VPS26A, VPS26, retromer complex component A, Equus caballus

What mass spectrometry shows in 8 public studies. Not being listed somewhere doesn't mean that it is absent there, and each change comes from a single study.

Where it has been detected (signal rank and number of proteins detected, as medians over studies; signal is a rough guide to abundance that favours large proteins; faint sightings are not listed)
common digital extensor tendon — rank 650 of 3800 (1 study)
deep digital flexor tendon — rank 700 of 3900 (1 study)
superficial digital flexor tendon — rank 760 of 4600 (1 study)
endometrium — rank 640 of 2000 (1 study)
synovial fluid — rank 400 of 670 (1 study)
myofibroblasts — rank 900 of 3200 (1 study)
articular cartilage — rank 960 of 3000 (1 study)
right ventricle — rank 1500 of 4600 (1 study)
left atrium — rank 1300 of 3100 (3 studies, 860 to 1800)
left ventricle — rank 1400 of 3600 (2 studies, 1200 to 1600)
right atrium — rank 1500 of 3900 (2 studies, 1200 to 1700)